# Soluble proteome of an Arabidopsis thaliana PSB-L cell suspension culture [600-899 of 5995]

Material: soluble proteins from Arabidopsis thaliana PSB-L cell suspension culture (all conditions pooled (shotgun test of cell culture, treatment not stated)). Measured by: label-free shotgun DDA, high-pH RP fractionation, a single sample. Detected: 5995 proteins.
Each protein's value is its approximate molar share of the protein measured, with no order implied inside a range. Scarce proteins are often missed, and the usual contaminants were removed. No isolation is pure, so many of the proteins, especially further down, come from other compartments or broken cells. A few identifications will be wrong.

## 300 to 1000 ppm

| Symbol | Protein name | Annotated in |
| --- | --- | --- |
| AHASS2 | Acetolactate synthase small subunit 2, chloroplastic | plastid and chloroplast |
| AHP2 | Histidine-containing phosphotransfer protein 2 | cytoplasm and cytosol |
| AKR4C11 | Aldo-keto reductase family 4 member C11 |  |
| ASP5 | Aspartate aminotransferase, chloroplastic | plastid and chloroplast |
| At1g26160 | 5'-deoxynucleotidase |  |
| At1g29880 | Glycine--tRNA ligase, mitochondrial 1 | mitochondrion and cytoplasm |
| At1g77540 | Acetyltransferase At1g77540 | peroxisome |
| At1g77670 | At1g77670 |  |
| At2g45990 | AT2G45990 protein |  |
| At2g47970 | NPL4-like protein 2 |  |
| At3g13930 | Dihydrolipoyllysine-residue acetyltransferase component 2 of pyruvate dehydrogenase complex, mitochondrial | mitochondrion |
| At3g15180 | ARM repeat superfamily protein |  |
| At3g18860 | AT3g18860/MCB22_3 |  |
| At4g02340 | soluble epoxide hydrolase |  |
| At4g02580 | NADH dehydrogenase [ubiquinone] flavoprotein 2, mitochondrial | mitochondrion |
| At4g13780 | Methionine--tRNA ligase, cytoplasmic | cytoplasm and cytosol |
| At4g21580 | Oxidoreductase, zinc-binding dehydrogenase family protein |  |
| At5g08530 | NADH dehydrogenase [ubiquinone] flavoprotein 1, mitochondrial | mitochondrion |
| At5g15610 | Eukaryotic translation initiation factor 3 subunit M |  |
| At5g19485 | Translation initiation factor eIF2B subunit gamma |  |
| At5g23250 | Succinate--CoA ligase [ADP-forming] subunit alpha-2, mitochondrial | mitochondrion |
| At5g28840 | GDP-mannose 3,5-epimerase |  |
| At5g42220 | AT5g42220/K5J14_2 |  |
| At5g51830 | Probable fructokinase-7 |  |
| At5g52840 | Probable NADH dehydrogenase [ubiquinone] 1 alpha subcomplex subunit 5, mitochondrial | mitochondrion |
| At5g53850 | Probable bifunctional methylthioribulose-1-phosphate dehydratase/enolase-phosphatase E1 |  |
| BLP2 | Putative acetyl-CoA carboxylase biotin-containing subunit |  |
| BLP3 | AT3g56130/F18O21_90 |  |
| CAD5 | Cinnamyl alcohol dehydrogenase 5 |  |
| CAM5/CAM6/CAM7/… | Calmodulin-5 |  |
| CARB | Carbamoyl phosphate synthase arginine-specific large chain, chloroplastic | plastid and chloroplast |
| CAS | Exportin-2 | cytoplasm and nucleus |
| CAT2 | Catalase-2 | cytoplasm and cytosol |
| CHLI1 | Magnesium-chelatase subunit ChlI-1, chloroplastic | plastid and chloroplast |
| CINV1 | Alkaline/neutral invertase CINV1 | cytoplasm and cytosol |
| CLPB3 | Chaperone protein ClpB3, chloroplastic | plastid and chloroplast |
| CLPP5 | ATP-dependent Clp protease proteolytic subunit 5, chloroplastic | plastid and chloroplast |
| CSN3 | COP9 signalosome complex subunit 3 | cytoplasm and nucleus |
| DAP | LL-diaminopimelate aminotransferase, chloroplastic | plastid and chloroplast |
| DAP1 | AT5g60160/f15l12_20 |  |
| DDI1 | Protein DNA-DAMAGE INDUCIBLE 1 | cytoplasm and cytosol |
| dl4665w | L-lactate dehydrogenase |  |
| DPE2 | 4-alpha-glucanotransferase DPE2 | cytoplasm and cytosol |
| EFTS | Elongation factor Ts, mitochondrial | mitochondrion |
| EMB1027 | Arginine--tRNA ligase, chloroplastic/mitochondrial | plastid and chloroplast |
| EMB1467 | NADH dehydrogenase [ubiquinone] iron-sulfur protein 1, mitochondrial | mitochondrion |
| EMB2799 | NAD(P)-binding Rossmann-fold superfamily protein |  |
| EPSIN1 | Clathrin interactor EPSIN 1 | Golgi and prevacuolar compartment |
| ERD15 | Protein EARLY RESPONSIVE TO DEHYDRATION 15 | cytoplasm |
| ETFB | Electron transfer flavoprotein subunit beta, mitochondrial | mitochondrion |
| EXPA4 | Expansin-A4 | secreted and cell wall |
| FOLD2 | Bifunctional protein FolD 2 |  |
| FYPP3 | Phytochrome-associated serine/threonine-protein phosphatase 3 | cytoplasm |
| GAPA1 | Glyceraldehyde-3-phosphate dehydrogenase GAPA1, chloroplastic | plastid and chloroplast |
| GLX2-2 | Hydroxyacylglutathione hydrolase cytoplasmic | cytoplasm |
| GPX6 | Probable phospholipid hydroperoxide glutathione peroxidase 6, mitochondrial | mitochondrion |
| GSTL3 | Glutathione S-transferase L3 | cytoplasm and cytosol |
| HAG2 | Histone acetyltransferase type B catalytic subunit | nucleus and cytoplasm |
| HOP2 | Hsp70-Hsp90 organizing protein 2 | cytoplasm and nucleus |
| HPR2 | Glyoxylate/hydroxypyruvate reductase A HPR2 | cytoplasm |
| IGPS | Indole-3-glycerol phosphate synthase, chloroplastic | plastid and chloroplast |
| IMPDH | Inosine-5'-monophosphate dehydrogenase 1 | cytoplasm |
| IPMS2 | 2-isopropylmalate synthase 2, chloroplastic | plastid and chloroplast |
| KAS2 | 3-oxoacyl-[acyl-carrier-protein] synthase II, chloroplastic | plastid and chloroplast |
| LCD | L-cysteine desulfhydrase |  |
| MORF5 | Multiple organellar RNA editing factor 5, chloroplastic/mitochondrial | mitochondrion and plastid |
| MORF8 | Multiple organellar RNA editing factor 8, chloroplastic/mitochondrial | mitochondrion and plastid |
| MPK4 | Mitogen-activated protein kinase 4 | cytoplasm and nucleus |
| MPPalpha1 | Probable mitochondrial-processing peptidase subunit alpha-1, mitochondrial | mitochondrion |
| NBP35 | Cytosolic Fe-S cluster assembly factor NBP35 | cytoplasm |
| NIFS1 | Cysteine desulfurase, mitochondrial | mitochondrion |
| NRP1 | NAP1-related protein 1 | cytoplasm and nucleus |
| NRPB9B | DNA-directed RNA polymerases II, IV and V subunit 9B | nucleus and nucleolus |
| NTF2 | Nuclear transport factor 2 | cytoplasm and nucleus |
| NUDT19 | Nudix hydrolase 19, chloroplastic | plastid and chloroplast |
| PAPP5 | Serine/threonine-protein phosphatase 5 | endoplasmic reticulum and nucleus |
| PBC2 | Proteasome subunit beta type-3-B | cytoplasm and nucleus |
| PDF1A | Peptide deformylase 1A, chloroplastic/mitochondrial | plastid and chloroplast |
| PFD2 | Prefoldin subunit 2 | cytoplasm and nucleus |
| PMM | Phosphomannomutase | cytoplasm |
| PP2AA1 | Serine/threonine-protein phosphatase 2A 65 kDa regulatory subunit A alpha isoform | cytoplasm and cytosol |
| PYRB | Aspartate carbamoyltransferase, chloroplastic | plastid and chloroplast |
| RABD2B | Ras-related protein RABD2b | Golgi |
| RAD23D | Ubiquitin receptor RAD23d | nucleus and cytoplasm |
| rbcL | Ribulose bisphosphate carboxylase large chain | plastid and chloroplast |
| RBP45B | Polyadenylate-binding protein RBP45B | nucleus |
| RD2 | Adenine nucleotide alpha hydrolases-like superfamily protein |  |
| RH53 | DEAD-box ATP-dependent RNA helicase 53, mitochondrial | mitochondrion |
| RIN1 | RuvB-like protein 1 | nucleus |
| RPI3 | Probable ribose-5-phosphate isomerase 3, chloroplastic | plastid and chloroplast |
| RPL10C | Large ribosomal subunit protein uL16x |  |
| RPL38A | Large ribosomal subunit protein eL38z/eL38y |  |
| RPL8A | Large ribosomal subunit protein uL2z | cytoplasm |
| RPN10 | 26S proteasome non-ATPase regulatory subunit 4 homolog |  |
| RPS19A | Small ribosomal subunit protein eS19z |  |
| RPS24A | Small ribosomal subunit protein eS24z |  |
| RPS24B | Small ribosomal subunit protein eS24y |  |
| RPS3AB | Small ribosomal subunit protein eS1y | cytoplasm |
| RTNLB2 | Reticulon-like protein B2 | endoplasmic reticulum |
| SDH1-1 | Succinate dehydrogenase [ubiquinone] flavoprotein subunit 1, mitochondrial | mitochondrion |
| SEC31B | Protein transport protein SEC31 homolog B | Golgi and endoplasmic reticulum |
| SIR | Assimilatory sulfite reductase (ferredoxin), chloroplastic | plastid and chloroplast |
| SKP1B | SKP1-like protein 1B | nucleus |
| SPS1 | Sucrose-phosphate synthase 1 |  |
| SUS4 | Sucrose synthase 4 |  |
| SWIB6 | Expressed protein |  |
| TIF3D1 | Eukaryotic translation initiation factor 3 subunit D | cytoplasm |
| TPS7 | Probable alpha,alpha-trehalose-phosphate synthase [UDP-forming] 7 |  |
| TSB1 | Tryptophan synthase beta chain 1, chloroplastic | plastid and chloroplast |
| TUBB6 | Tubulin beta-6 chain | cytoplasm and cytoskeleton |
| U2AF35A | Splicing factor U2af small subunit A | nucleus |
| UBA2 | Ubiquitin-activating enzyme E1 2 |  |
| UBP14 | Ubiquitin carboxyl-terminal hydrolase 14 |  |
| UKL1 | Uridine/cytidine kinase UKL1, chloroplastic | plastid and chloroplast |
| WDR55 | WD repeat-containing protein 55 | nucleus and cytoplasm |

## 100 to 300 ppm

| Gene | Protein name | Annotated in |
| --- | --- | --- |
| ABCI6 | ABC transporter I family member 6, chloroplastic | plastid and chloroplast |
| ACLB-1 | ATP-citrate synthase beta chain protein 1 | cytoplasm and cytosol |
| ALBA1 | Alba DNA/RNA-binding protein |  |
| ALDH12A1 | Delta-1-pyrroline-5-carboxylate dehydrogenase 12A1, mitochondrial | mitochondrion |
| APP1 | Aminopeptidase P1 | cytoplasm and cell membrane |
| APS2 | ATP sulfurylase 2 | plastid and chloroplast |
| APS4 | ATP sulfurylase 4, chloroplastic | plastid and chloroplast |
| ARD3/ARD2 | Acireductone dioxygenase 3 | cytoplasm and nucleus |
| ARP7 | Actin-related protein 7 | nucleus and cytoplasm |
| ASN3 | Asparagine synthetase [glutamine-hydrolyzing] 3 |  |
| At1g04850 | F13M7.16 protein |  |
| At1g27090 | Glycine-rich protein |  |
| At1g51560 | Pyridoxamine 5'-phosphate oxidase family protein |  |
| At1g58280 | Phosphoglycerate mutase family protein |  |
| At1g59960 | NAD(P)-linked oxidoreductase superfamily protein |  |
| At1g60710 | Probable aldo-keto reductase 4 |  |
| At1g71840 | Transducin family protein / WD-40 repeat family protein |  |
| At1g80270 | Pentatricopeptide repeat-containing protein At1g80270, mitochondrial | mitochondrion |
| At2g03430 | Ankyrin repeat family protein |  |
| At2g19940 | Probable N-acetyl-gamma-glutamyl-phosphate reductase, chloroplastic | plastid and chloroplast |
| At2g37660 | Uncharacterized protein At2g37660, chloroplastic | plastid and chloroplast |
| At2g41380 | At2g41380 |  |
| At2g43770 | At2g43770 |  |
| At2g46140 | Desiccation-related protein At2g46140 |  |
| At3g15020 | Malate dehydrogenase 2, mitochondrial | mitochondrion |
| At3g20790 | NAD(P)-binding Rossmann-fold superfamily protein |  |
| At3g22850 | Aluminum induced protein with YGL and LRDR motifs |  |
| At3g45770 | Enoyl-[acyl-carrier-protein] reductase, mitochondrial | mitochondrion |
| At3g55800 | Sedoheptulose-1,7-bisphosphatase, chloroplastic | plastid and chloroplast |
| At3g59020 | Importin beta-like SAD2 homolog | cytoplasm and nucleus |
| At4g01897 | At4g01897 |  |
| At4g10480 | Nascent polypeptide-associated complex subunit alpha-like protein 4 |  |
| At4g28440 | Uncharacterized protein At4g28440 |  |
| At4g32930 | Uncharacterized protein At4g32930 |  |
| At4g39280 | Phenylalanine--tRNA ligase alpha subunit, cytoplasmic | cytoplasm and cytosol |
| At5g02240 | Uncharacterized protein At5g02240 |  |
| At5g02740 | At5g02740 |  |
| At5g06290 | 2-Cys peroxiredoxin BAS1-like, chloroplastic | plastid and chloroplast |
| At5g11900 | Translation machinery-associated protein 22 |  |
| At5g19370 | Rhodanese-like/PpiC domain-containing protein 12, chloroplastic | plastid and chloroplast |
| At5g21060 | Homoserine dehydrogenase |  |
| At5g42850 | Thioredoxin-like protein Clot |  |
| At5g47030 | ATP synthase subunit delta', mitochondrial | mitochondrion |
| At5g47890 | NADH dehydrogenase [ubiquinone] 1 alpha subcomplex subunit 2 | mitochondrion |
| At5g62290 | Chloride conductance regulatory protein ICln | cytoplasm and nucleus |
| At5g66530 | glucose-6-phosphate 1-epimerase |  |
| ATALBA2 | Alba DNA/RNA-binding protein |  |
| BOLA4 | Protein BOLA4, chloroplastic/mitochondrial | plastid and chloroplast |
| BPA1 | Binding partner of ACD11 1 | cytoplasm and membrane |
| C7A10.170 | At4g37190 |  |
| CAT1 | Catalase-1 | cytoplasm |
| CBSCBS2 | SNF1-related protein kinase regulatory subunit gamma-1-like |  |
| CEQORH | Chloroplast envelope quinone oxidoreductase homolog | plastid and chloroplast |
| CLO | 110 kDa U5 small nuclear ribonucleoprotein component CLO | nucleus |
| CPN60B3 | Chaperonin 60 subunit beta 3, chloroplastic | plastid and chloroplast |
| CRT2 | Calreticulin-2 | endoplasmic reticulum |
| CYN | Cyanate hydratase |  |
| CYP19-4 | Peptidyl-prolyl cis-trans isomerase CYP19-4 | cytoplasm and membrane |
| CYP22 | Peptidyl-prolyl cis-trans isomerase CYP22 |  |
| CYP40 | Peptidyl-prolyl cis-trans isomerase CYP40 | cytoplasm |
| CYSC1 | Bifunctional L-3-cyanoalanine synthase/cysteine synthase C1, mitochondrial | mitochondrion |
| CYTB5-E | Cytochrome b5 isoform E | cell membrane and endoplasmic reticulum |
| DABB1 | Stress-response A/B barrel domain-containing protein DABB1 | cytoplasm and cytosol |
| DJ1D | Protein DJ-1 homolog D |  |
| DRT102 | DNA damage-repair/toleration protein DRT102 |  |
| ECI2 | Enoyl-CoA delta isomerase 2, peroxisomal | peroxisome |
| EIF2 | protein-synthesizing GTPase |  |
| EIF2A | Eukaryotic translation initiation factor 2 subunit alpha | cytoplasm and cytosol |
| EIF4A3 | Eukaryotic initiation factor 4A-III homolog | nucleus and nucleoplasm |
| EMB1796 | Pentatricopeptide repeat-containing protein At3g49240, mitochondrial | mitochondrion |
| EMB2360 | Glutathione reductase, chloroplastic | plastid and chloroplast |
| EMB2786 | COMPLEX 1 LYR-like protein |  |
| EMB3003 | Dihydrolipoyllysine-residue acetyltransferase component 5 of pyruvate dehydrogenase complex, chloroplastic | plastid and chloroplast |
| ENO3 | Cytosolic enolase 3 | cytoplasm and nucleus |
| F18L15.150 |  |  |
| F24M12.40 | soluble epoxide hydrolase |  |
| F28J7.18 | Ribulose-phosphate 3-epimerase |  |
| FAB2 | Stearoyl-[acyl-carrier-protein] 9-desaturase 7, chloroplastic | plastid and chloroplast |
| FAHD1 | Oxaloacetate tautomerase FAHD1, mitochondrial | mitochondrion |
| FKBP15-2 | Peptidyl-prolyl cis-trans isomerase FKBP15-2 | endoplasmic reticulum |
| FPS2 | Farnesyl pyrophosphate synthase 2 | cytoplasm |
| FUM1/FUM2 | Fumarate hydratase 1, mitochondrial | mitochondrion |
| GER1 | GDP-L-fucose synthase 1 |  |
| GLX2-4 | Probable hydroxyacylglutathione hydrolase 2, chloroplastic | plastid and chloroplast |
| GNAT9 | GCN5-related N-acetyltransferase 9 | cytoplasm and nucleus |
| GRF9 | 14-3-3-like protein GF14 mu | nucleus and cytoplasm |
| GRXS12 | Monothiol glutaredoxin-S12, chloroplastic | plastid and chloroplast |
| GSH2 | Glutathione synthetase, chloroplastic | plastid and chloroplast |
| GSTF8 | Glutathione S-transferase F8, chloroplastic | plastid and chloroplast |
| GWD3 | Phosphoglucan, water dikinase, chloroplastic | plastid and chloroplast |
| HDT3 | Histone deacetylase HDT3 | nucleus and nucleolus |
| HEMB1 | Delta-aminolevulinic acid dehydratase 1, chloroplastic | plastid and chloroplast |
| HER2 | AT5g63620/MBK5_9 |  |
| HLB1 | Protein HLB1 | cytoplasm and endomembrane system |
| HSP70-15 | Heat shock 70 kDa protein 15 | cytoplasm and nucleus |
| HSP90-1 | Heat shock protein 90-1 | cytoplasm |
| IBI1 | Aspartate--tRNA ligase 2, cytoplasmic | cytoplasm and cytosol |
| IDH2 | Isocitrate dehydrogenase [NAD] regulatory subunit 2, mitochondrial | mitochondrion |
| IDH6 | Isocitrate dehydrogenase [NAD] catalytic subunit 6, mitochondrial | mitochondrion |
| IMPL1 | Phosphatase IMPL1, chloroplastic | plastid and chloroplast |
| ISPD | 2-C-methyl-D-erythritol 4-phosphate cytidylyltransferase, chloroplastic | plastid and chloroplast |
| ITPK4 | Inositol 1,3,4-trisphosphate 5/6-kinase 4 |  |
| IVD | Isovaleryl-CoA dehydrogenase, mitochondrial | mitochondrion |
| KPNB1 | Importin subunit beta-1 | cytoplasm and nucleus |
| LACS4 | Long chain acyl-CoA synthetase 4 |  |
| LEA14 | Probable desiccation-related protein LEA14 |  |
| LIF2 | Heterogeneous nuclear ribonucleoprotein Q | nucleus and cytoplasm |
| LYSA1 | Diaminopimelate decarboxylase 1, chloroplastic | plastid and chloroplast |
| MAP2B | Methionine aminopeptidase 2B | cytoplasm |
| MJB21.15 | Maf-like protein |  |
| MNB8.13 | Large ribosomal subunit protein bL9c |  |
| MPA24.10 | 2-oxoglutarate dehydrogenase, mitochondrial |  |
| MRF3 | MA3 DOMAIN-CONTAINING TRANSLATION REGULATORY FACTOR 3 | nucleus and cytoplasm |
| MRH10.6 | Gb|AAD20086.1 |  |
| MSI1 | Histone-binding protein MSI1 | nucleus |
| MUD21.12 | Ribosomal protein L25/Gln-tRNA synthetase, anti-codon-binding domain-containing protein |  |
| NAA10 | N-terminal acetyltransferase A complex catalytic subunit NAA10 |  |
| NAA15 | N-terminal acetyltransferase A complex auxiliary subunit NAA15 |  |
| NAD7 | NADH dehydrogenase [ubiquinone] iron-sulfur protein 2 | mitochondrion |
| NAP1;3 | Nucleosome assembly protein 1;3 | nucleus and cytoplasm |
| NIT3 | Nitrilase 3 | cell membrane |
| NMD3 | 60S ribosomal export protein NMD3 |  |
| NMT1 | Phosphoethanolamine N-methyltransferase 1 | cytoplasm |
| NRPB3 | DNA-directed RNA polymerases II, IV and V subunit 3 | nucleus |
| NUDT1 | Nudix hydrolase 1 | cytoplasm |
| ORRM2 | Organelle RRM domain-containing protein 2, mitochondrial | mitochondrion |
| PAA2 | Proteasome subunit alpha type-6-B | cytoplasm and nucleus |
| PAE1 | Proteasome subunit alpha type-5-A | cytoplasm and nucleus |
| PAP1 | Probable plastid-lipid-associated protein 1, chloroplastic | plastid and chloroplast |
| PBB1 | Proteasome subunit beta type-7-A | cytoplasm and nucleus |
| PBD2 | Proteasome subunit beta type-2-B | cytoplasm and nucleus |
| PBE1 | Proteasome subunit beta type-5-A | cytoplasm and nucleus |
| PDH-E1 ALPHA | Pyruvate dehydrogenase E1 component subunit alpha-3, chloroplastic | plastid and chloroplast |
| PDX2 | Probable pyridoxal 5'-phosphate synthase subunit PDX2 | cytoplasm |
| PED1 | 3-ketoacyl-CoA thiolase 2, peroxisomal | peroxisome and glyoxysome |
| PES | Pescadillo homolog | nucleus and nucleolus |
| PFD3 | Prefoldin subunit 3 | cytoplasm and nucleus |
| PGD2 | 6-phosphogluconate dehydrogenase, decarboxylating 2 | cytoplasm and cytosol |
| PIMT1 | Protein-L-isoaspartate O-methyltransferase 1 | cytoplasm |
| PIP | Proline iminopeptidase |  |
| PK3 | non-specific serine/threonine protein kinase |  |
| POLA2 | DNA polymerase alpha subunit B |  |
| PRMT10 | Protein arginine N-methyltransferase PRMT10 |  |
| PRMT3 | Probable protein arginine N-methyltransferase 3 | cytoplasm and cytosol |
| PTAC17 | At1g80480 |  |
| PUMY | Pseudouridine-5'-phosphate glycosidase | peroxisome |
| PUR7 | Phosphoribosylaminoimidazole-succinocarboxamide synthase, chloroplastic | plastid and chloroplast |
| PXM16 | Insulin-degrading enzyme-like 1, peroxisomal | peroxisome |
| RANGAP1 | RAN GTPase-activating protein 1 | cytoplasm and nucleus |
| RBCS-1A | Ribulose bisphosphate carboxylase small subunit 1A, chloroplastic | plastid and chloroplast |
| RBG5 | Glycine-rich RNA-binding protein 5, mitochondrial | mitochondrion |
| RHM1 | Trifunctional UDP-glucose 4,6-dehydratase/UDP-4-keto-6-deoxy-D-glucose 3,5-epimerase/UDP-4-keto-L-rhamnose-reductase RHM1 | cytoplasm and cytosol |
| RPL13AA | Large ribosomal subunit protein uL13z |  |
| RPL18AB | Large ribosomal subunit protein eL20y |  |
| RPL28C | Large ribosomal subunit protein eL28y |  |
| RPL7AB | Large ribosomal subunit protein eL8y |  |
| RPN3A | 26S proteasome non-ATPase regulatory subunit 3 homolog A |  |
| RPS15AA | Small ribosomal subunit protein uS8z/uS8w | cytoplasm |
| RPS19B | Small ribosomal subunit protein eS19y |  |
| RPS27AC/RPS27AB/RPS27AA/… | Ubiquitin-ribosomal protein eS31x fusion protein | cytoplasm and nucleus |
| RPS3A | Small ribosomal subunit protein uS3z |  |
| S-ACP-DES5 | Stearoyl-[acyl-carrier-protein] 9-desaturase 5, chloroplastic | plastid and chloroplast |
| SAL1 | 3'(2'),5'-bisphosphate nucleotidase 1 |  |
| SDH | Sorbitol dehydrogenase | mitochondrion and cell membrane |
| SEC24B | Protein transport protein SEC24 B | cytoplasmic vesicle and copii-coated vesicle membrane |
| SPP2 | Probable sucrose-phosphatase 2 |  |
| SQD1 | UDP-sulfoquinovose synthase, chloroplastic | plastid and chloroplast |
| T1B9.3 | Translation initiation factor eIF2B subunit beta |  |
| TFCB | Tubulin-folding cofactor B | cytoplasm |
| THI1 | Thiamine thiazole synthase, chloroplastic | plastid and chloroplast |
| TOL1 | TOM1-like protein 1 | membrane |
| TOPP4 | Serine/threonine-protein phosphatase PP1 isozyme 4 | nucleus and cytoplasm |
| TRM9 | tRNA (carboxymethyluridine(34)-5-O)-methyltransferase |  |
| TWN2 | Valine--tRNA ligase, mitochondrial 1 | mitochondrion and cytoplasm |
| U2A' | U2 small nuclear ribonucleoprotein A' | nucleus |
| UBP13 | Ubiquitin C-terminal hydrolase 13 |  |
| UGT73B4 | UDP-glycosyltransferase 73B4 |  |
| UXS6 | UDP-glucuronic acid decarboxylase 6 | cytoplasm |
| VDAC1 | Mitochondrial outer membrane protein porin 1 | mitochondrion |
| VEP1 | 3-oxo-Delta(4,5)-steroid 5-beta-reductase |  |
| VHA-E1 | V-type proton ATPase subunit E1 | vacuole |
| VHA-F | V-type proton ATPase subunit F | vacuole |
| VHA-G1 | V-type proton ATPase subunit G1 | cell membrane and vacuole |
| VHA-H | V-type proton ATPase subunit H | vacuole |
| VPS29 | Vacuolar protein sorting-associated protein 29 | cytoplasm and endosome membrane |